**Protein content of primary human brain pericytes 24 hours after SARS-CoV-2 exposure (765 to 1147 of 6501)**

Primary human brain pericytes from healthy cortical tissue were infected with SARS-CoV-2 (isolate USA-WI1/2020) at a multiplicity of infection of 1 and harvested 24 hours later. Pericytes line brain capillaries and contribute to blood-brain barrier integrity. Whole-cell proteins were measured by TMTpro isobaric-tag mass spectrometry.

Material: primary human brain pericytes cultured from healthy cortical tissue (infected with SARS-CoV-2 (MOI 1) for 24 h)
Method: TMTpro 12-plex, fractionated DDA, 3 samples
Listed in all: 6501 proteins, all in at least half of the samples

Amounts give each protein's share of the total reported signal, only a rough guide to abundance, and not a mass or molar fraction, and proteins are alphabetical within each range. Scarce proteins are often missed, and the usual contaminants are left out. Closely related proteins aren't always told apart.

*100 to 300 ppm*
AAMDC; ABCC1; ACAA1; ACOT9; ADA; ADH1B; AKR1C3; ALDH1B1; ALDH6A1; ANP32B; AP3B1; APEH; APEX1; API5; APOL2; ARGLU1; ARHGAP1; ARL6IP1; ARL6IP5; ASAH1; ATP5ME; ATP5PB.
ATP6V1B2; ATP6V1E1; ATXN2L; BLVRA; CACYBP; CAPG; CAPN1; CAPZA1; CASP1; CBR1; CBX5; CCDC6; CD47; CDC5L; CDK5RAP3; CFL2; CHD4; CHMP4B; CIAPIN1; CISD2; CKAP5; CLIP1.
CLTA; CNPY2; CNPY3; COL6A2; COPS4; CORO1B; COX5A; CPNE3; CPSF6; CRAT; CRTAP; CRYZ; CTNNBL1; CTNND1; CTSA; CYB5A; CYB5B; CYB5R3; CYCS; DBN1; DDX21; DKC1.
DNAJA1; DNAJB1; DNAJB11; DNAJC3; DNAJC7; DPP3; DSTN; DTX3L; DTYMK; DUT; DYNC1I2; ECE1; ECH1; ECI2; EIF2S2; EIF3E; EIF3I; EIF4A3; EIF4E; EIF4G3; ELAVL1; ELOC.
EMD; ENAH; EPB41L2; EPS15L1; EPS8; ERC1; ERO1A; ETHE1; EWSR1; FABP5; FAF2; FAM120A; FAM3C; FAM50A; FAU; FBLIM1; FBN1; FEN1; FKBP7; FLII; FLOT1; FLOT2.
FSCN1; FYCO1; GBA1; GBF1; GBP2; GIGYF2; GLB1; GMPS; GOLGA2; GOLGA3; GORASP2; GPC1; GPD2; GRHPR; GSS; H1-2; H1-3; H1-4; HCFC1; HDGFL2; HEBP2; HK2.
HLA-B; HLA-C; HMGCL; HMOX2; HNRNPA0; HNRNPH2; HNRNPH3; HNRNPUL1; HSDL2; HSPH1; HTATIP2; HTRA1; IDE; IGF2BP2; IGF2BP3; IK; ILK; INF2; IPO5; ISCU; ISG15; ITGA5.
ITPR3; KYNU; LAMA4; LAMB2; LBR; LRRC47; LRRFIP1; LUC7L2; LUC7L3; LUZP1; MAN2B1; MAPRE1; MAT2B; MAVS; MCAM; MCM4; MCM5; MCM6; MCM7; ME1; ME2; MFGE8.
MGST3; MKI67; MOGS; MRPL1; MRPL11; MRPL58; MRPS23; MRPS31; MYDGF; MYO18A; MYO1C; MYO6; NAA15; NANS; NAP1L1; NAPA; NDUFA4; NDUFS2; NDUFV1; NENF; NEXN; NHERF1.
NID1; NOP2; NOP58; NPTN; NQO1; NUCB2; NUDT21; NUFIP2; NUP93; NUP98; OAT; OCIAD1; OPTN; PABPC1; PABPC4; PABPN1; PAFAH1B2; PAK2; PARP14; PARP9; PBXIP1; PCMT1.
PCYT1A; PDHB; PDIA5; PDLIM4; PDLIM5; PFKL; PGM2; PIN1; PLBD2; PLEKHO2; PLIN4; PLOD1; PLXNB2; PPIF; PPP5C; PRCP; PREP; PRPF6; PSAP; PSMA2; PSMA4; PSMB1.
PSMB2; PSMC2; PSMD12; PSMD13; PSMD14; PSMD4; PSMD6; PSMD7; PSME3; PSPC1; PTGES2; PTGFRN; PTMA; PUF60; PURA; RAB13; RAB14; RAB1A; RALY; RAP1GDS1; RBBP7; RBM10.
RBM14; RBM25; RO60; RPA1; RPL18; RPL27; RPL30; RPL36; RPL36A; RPL38; RPL9; RPLP2; RPRD1B; RPS14; RPS15A; RPS20; RPS23; RPS28; RPS7; RRP1; RRS1; RTCB.
RTN1; RTRAF; SAE1; SAFB2; SAP18; SBDS; SCPEP1; SDCBP; SDF4; SDHA; SDHB; SEC22B; SEC23A; SEC23IP; SEC24C; SEC61A1; SELENBP1; SERPINB6; SH3GLB1; SKP1; SLC25A1; SLC25A5.
SLFN5; SLTM; SNRPA; SNRPD2; SNX3; SON; SP100; SPARC; SPART; SPCS2; SQSTM1; SRI; SRP54; SRP68; SRP72; SRSF4; SSR4; STAT3; STIM1; STK10; STOM; STT3A.
STT3B; STX12; STX7; SUCLG1; SUMF2; SUMO1; SVIL; TAF15; TAP2; TECR; THUMPD1; THYN1; TIMM44; TJP1; TMA7; TMOD1; TMOD3; TMX3; TP53BP1; TPM3; TPP2; TRA2B.
TRIM25; TRIOBP; TUBA4A; TUBB6; TXLNA; TXNDC12; TXNL1; U2AF2; U2SURP; UACA; UBE2H; UBE2M; UBR4; UCHL3; UFL1; UPF1; UQCRC1; UQCRFS1; USP14; USP7; VAT1; VBP1.
XRN2; YBX1; YWHAG; YWHAH; ZC3H14; ZC3H15; ZC3HAV1; ZMPSTE24; ZRANB2.